Intercellular adhesion molecule 5 (Icam5) in Mus musculus

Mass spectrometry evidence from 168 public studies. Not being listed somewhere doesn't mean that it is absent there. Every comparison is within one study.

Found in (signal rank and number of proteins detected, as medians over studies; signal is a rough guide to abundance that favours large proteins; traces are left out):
dentate gyrus; no. 230 of 3800 (2 studies, 180 to 270)
medial prefrontal cortex; no. 290 of 2400 (1 study)
hippocampus; no. 380 of 4100 (49 studies, middle half 310 to 490)
prefrontal cortex; no. 470 of 5600 (4 studies, 300 to 590)
hippocampal CA pyramidal cell layer; no. 560 of 3800 (1 study)
cortex; no. 530 of 3400 (4 studies, 260 to 690)
striatum; no. 710 of 4700 (11 studies, middle half 540 to 1200)
forebrain; no. 440 of 1800 (1 study)
cerebral cortex; no. 710 of 4500 (15 studies, middle half 480 to 810)
brain; no. 720 of 4400 (46 studies, middle half 450 to 960)
cultured hippocampal neurons; no. 780 of 4400 (1 study)
nucleus accumbens; no. 520 of 1900 (3 studies, 470 to 720)
corpus callosum; no. 870 of 5100 (2 studies, 510 to 1200)
motor cortex; no. 560 of 2100 (1 study)
dentate gyrus granule cell layer; no. 850 of 3700 (1 study)
frontal cortex; no. 950 of 4200 (3 studies, 500 to 2400)
hippocampal neurons; no. 1400 of 7300 (2 studies, 790 to 2000)
olfactory bulb; no. 1000 of 3600 (3 studies, 160 to 2300)
hippocampal slice culture; no. 760 of 1800 (1 study)
cortico-hippocampal neurons; no. 1400 of 3800 (1 study)
cerebrospinal fluid; no. 1100 of 2200 (3 studies, 760 to 1500)
caudate putamen; no. 910 of 1500 (1 study)
hippocampal graft (Homo sapiens with Mus musculus); no. 2300 of 7600 (1 study)
mixed forebrain culture; no. 1700 of 3300 (1 study)
circle of Willis; no. 1900 of 4000 (1 study)
hypothalamus; no. 2900 of 6700 (4 studies, 2500 to 3300)
primary neurons; no. 3500 of 9200 (1 study)
thalamus; no. 4200 of 8800 (1 study)
cerebellum; no. 3900 of 6000 (1 study)

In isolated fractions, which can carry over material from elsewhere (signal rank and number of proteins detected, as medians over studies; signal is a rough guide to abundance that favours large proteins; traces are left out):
hippocampus, synaptic membranes; no. 170 of 2900 (1 study)
cerebral cortex, synaptic membranes; no. 140 of 1100 (1 study)
forebrain, integral membranes; no. 200 of 1900 (1 study)
hippocampus, P2 membrane fraction; no. 240 of 2900 (1 study)
hippocampus, autophagic vesicles; no. 210 of 1800 (1 study)
prefrontal cortex, synaptic membranes; no. 270 of 3100 (1 study)
brain, synaptoneurosomes; no. 380 of 4300 (1 study)
hippocampus, FACS-sorted mossy fiber synaptosomes; no. 280 of 2400 (1 study)
brain, membranes; no. 390 of 3900 (3 studies, 220 to 540)
hippocampus, synaptosomes; no. 430 of 3900 (6 studies, 300 to 880)
cerebral cortex, synaptic fraction; no. 300 of 1700 (1 study)
brain, extracellular vesicles; no. 340 of 2100 (1 study)
cerebral cortex, synaptosomes; no. 650 of 6400 (2 studies, 450 to 840)
cerebral cortex, synaptoneurosomes; no. 620 of 5500 (2 studies, 570 to 670)
frontal cortex, synaptosomes; no. 480 of 2800 (1 study)
striatum synaptosomes, synaptosomes; no. 500 of 2500 (1 study)
synaptosomes; no. 560 of 3000 (1 study)
striatum, synaptic membranes; no. 600 of 3000 (1 study)
brain, mitochondria; no. 640 of 3100 (1 study)
cerebral cortex, cytosol; no. 1200 of 8200 (1 study)
brain, synaptic vesicles; no. 770 of 3100 (1 study)
striatum, synaptosomes; no. 1300 of 7800 (1 study)
hippocampus, cytosol; no. 1400 of 7800 (1 study)
cortical neuron soma, soma; no. 1400 of 5800 (1 study)

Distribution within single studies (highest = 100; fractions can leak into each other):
brain 100, liver 38, kidney 12
hippocampus 100, cerebral cortex 55, cerebellum 18
brain 100, liver 22, kidney 15
brain 100
frontal cortex 100, hippocampus 99, olfactory bulb 77, septum 66, down to tectum 5

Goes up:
brain of C57BL/6J mice | 4 weeks vs 1 week of age | 6.9-fold (n=9)
cerebrospinal fluid of 3-month-old C57BL/6J mice | pexidartinib (PLX3397) microglia depletion vs untreated control | 1.8-fold (n=9)

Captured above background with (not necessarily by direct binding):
primary hippocampal neurons from wild-type neonatal mice cultured to DIV12, biotinylated by antibody-guided proximity labeling | anti-IgLON5 antibody-induced IgLON5 cluster proximity labeling vs control IgG labeling | 4-fold (n=4)

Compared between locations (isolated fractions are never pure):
Mus musculus | brain capillary fraction vs whole brain lysate | quantified only in whole brain (n=4)
Mus musculus | isolated brain endothelial cells vs full brain tissue | quantified only in Full brain (n=4)
Mus musculus synaptic membranes | cerebellum vs hippocampus, males | 8.9-fold lower (n=4)
Mus musculus | cerebellum vs frontal cortex | quantified only in Frontal cortex (n=8)
Mus musculus | kidney vs brain | 8.8-fold lower (n=2)
Mus musculus | kidney vs brain | 6.7-fold lower (n=2)
Mus musculus | liver vs brain | 2.6-fold lower (n=2)
Mus musculus | liver vs brain | 4.7-fold lower (n=2)